**cmet (CENP-meta, isoform F) in Drosophila melanogaster**

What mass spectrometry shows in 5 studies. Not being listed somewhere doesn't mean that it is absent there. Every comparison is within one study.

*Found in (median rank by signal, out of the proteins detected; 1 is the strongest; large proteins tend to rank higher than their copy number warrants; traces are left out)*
* S2R+ cells; #1400 of 4200 (1 study)
* embryo; #940 of 1600 (1 study)
* testis; #2300 of 5700 (1 study)

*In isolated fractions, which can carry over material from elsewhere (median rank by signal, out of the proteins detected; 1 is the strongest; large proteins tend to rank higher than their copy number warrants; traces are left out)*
* embryo, nucleus; #970 of 3600 (1 study)

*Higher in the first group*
* salm knockdown vs wild type — indirect flight muscles of adult Drosophila melanogaster — 8.3× (n=2)